**enp2, Ribosome biogenesis protein enp2 homolog, Schizosaccharomyces pombe [O74879]**

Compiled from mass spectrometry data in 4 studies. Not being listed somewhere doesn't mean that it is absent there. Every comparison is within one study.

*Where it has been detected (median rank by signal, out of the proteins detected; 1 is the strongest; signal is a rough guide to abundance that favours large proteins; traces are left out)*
cultured cells | rank 1300 of 2400 (3 studies, 1200 to 1500)

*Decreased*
Schizosaccharomyces pombe whole-cell lysates | phosphate-free medium for 4 h vs before starvation | 1.4-fold
Schizosaccharomyces pombe whole-cell lysates | phosphate-free medium for 8 h vs before starvation | 1.6-fold
Schizosaccharomyces pombe whole-cell lysates | phosphate-free medium for 12 h vs before starvation | 1.5-fold
Schizosaccharomyces pombe whole-cell lysates | phosphate-free medium for 24 h vs before starvation | 1.4-fold